## Proteins co-purifying with FLAG-tagged Gtsf1 from Paramecium tetraurelia nuclear extracts at the onset of autogamy

Gtsf1 is a small protein with tandem CHHC zinc fingers, related to gametocyte-specific factor 1, which partners with PIWI proteins in animals. During autogamy, the self-fertilization process of Paramecium, 25-nt scnRNAs bound to the PIWI protein Ptiwi09 are thought to be sorted in the maternal somatic macronucleus so that only germline-specific ones go on to guide DNA elimination. Nuclear extracts were prepared at the onset of autogamy from cells expressing 3xFLAG-HA-tagged Gtsf1 or the 3xFLAG-HA tag alone. Anti-FLAG pull-downs from the two were then compared.

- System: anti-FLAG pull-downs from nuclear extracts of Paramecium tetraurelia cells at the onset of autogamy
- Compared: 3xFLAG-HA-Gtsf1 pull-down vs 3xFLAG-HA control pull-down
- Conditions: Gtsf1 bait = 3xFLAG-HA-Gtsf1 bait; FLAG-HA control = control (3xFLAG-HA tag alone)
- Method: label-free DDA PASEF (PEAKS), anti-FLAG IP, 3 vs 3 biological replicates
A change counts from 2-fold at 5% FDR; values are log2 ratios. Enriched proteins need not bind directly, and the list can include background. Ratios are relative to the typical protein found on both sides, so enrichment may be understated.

Of 1086 proteins compared, 30 were enriched.

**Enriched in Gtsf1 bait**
- PTET.51.1.G0490019 Gametocyte-specific factor 1 [PTET.51.1.P0490019]	+6.6
- PTET.51.1.G0300085 tRNA dimethylallyltransferase [PTET.51.1.P0300085]	+5.5
- PTET.51.1.G0600152 Prephenate dehydrogenase [PTET.51.1.P0600152]	+5.3
- PTET.51.1.G0270129 UvrABC system protein C [PTET.51.1.P0270129]	+5.2
- PTET.51.1.G1540072 K(+) efflux antiporter 1, chloroplastic [PTET.51.1.P1540072]	+5.2
- PTET.51.1.G1190062 Coiled coil domain [PTET.51.1.P1190062]	+4.9
- PTET.51.1.G1420051 Insulin-like growth factor binding protein, N-terminal [PTET.51.1.P1420051]	+4.9
- PTET.51.1.G0100011 Coiled coil domain [PTET.51.1.P0100011]	+4.7
- PTET.51.1.G1390019 Insulin-like growth factor binding protein, N-terminal [PTET.51.1.P1390019]	+4.6
- PTET.51.1.G0570234 Coiled coil domain [PTET.51.1.P0570234]	+4.6
- PTET.51.1.G1310069 tRNA dimethylallyltransferase [PTET.51.1.P1310069]	+4.5
- PTET.51.1.G0160357 Coiled coil domain [PTET.51.1.P0160357]	+4.5
- PTET.51.1.G0780031 WD40-repeat-containing domain [PTET.51.1.P0780031]	+4.4
- PTET.51.1.G0100009 Putative F-box protein At3g21170 [PTET.51.1.P0100009]	+4.4
- PTET.51.1.G1110113 Gamma-crystallin D [PTET.51.1.P1110113]	+3.9
- PTET.51.1.G1740049 SET domain [PTET.51.1.P1740049]	+3.9
- PTET.51.1.G1340068 BTB/POZ fold [PTET.51.1.P1340068]	+3.6
- PTET.51.1.G0240079 WD domain, G-beta repeat [PTET.51.1.P0240079]	+3.5
- PTET.51.1.G0190277 ATP-dependent RNA helicase dbp7 [PTET.51.1.P0190277]	+3.5
- PTET.51.1.G1110112 NAC domain-containing protein 68 [PTET.51.1.P1110112]	+3.4
- PTET.51.1.G0080253 DExH-box ATP-dependent RNA helicase DExH1 [PTET.51.1.P0080253]	+2.9
- PTET.51.1.G0110399 Cullin family [PTET.51.1.P0110399]	+2.8
- PTET.51.1.G1550008 [PTET.51.1.P1550008]	+1.8

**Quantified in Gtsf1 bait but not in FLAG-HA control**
- PTET.51.1.G0170233 Histone-lysine N-methyltransferase EZA1 [PTET.51.1.P0170233]	3/3 replicates
- PTET.51.1.G0590135 RecF/RecN/SMC, N-terminal [PTET.51.1.P0590135]	3/3 replicates
- PTET.51.1.G0430205 Armadillo-type fold [PTET.51.1.P0430205]	3/3 replicates
- PTET.51.1.G0230221 DNA-directed RNA polymerase subunit beta [PTET.51.1.P0230221]	3/3 replicates
- PTET.51.1.G0130366 Nuclear pore complex protein NUP88 [PTET.51.1.P0130366]	3/3 replicates
- PTET.51.1.G0070413 Cullin family [PTET.51.1.P0070413]	3/3 replicates
- PTET.51.1.G0030302 N-terminal domain of argonaute [PTET.51.1.P0030302]	3/3 replicates

Gtsf1 itself is by far the most enriched protein, and an argonaute N-terminal domain protein of the PIWI family was detected only in the Gtsf1 pull-down. This matches the reported Gtsf1–Ptiwi09 association. An EZA1-like histone methyltransferase (a PRC2 catalytic subunit homolog), cullin-family proteins, a BTB/POZ fold protein and an F-box protein also co-purify, the last three being ubiquitin ligase components. Many Paramecium names here come from distant homology or domain annotation, so labels such as gamma-crystallin or insulin-like growth factor binding protein do not imply those functions.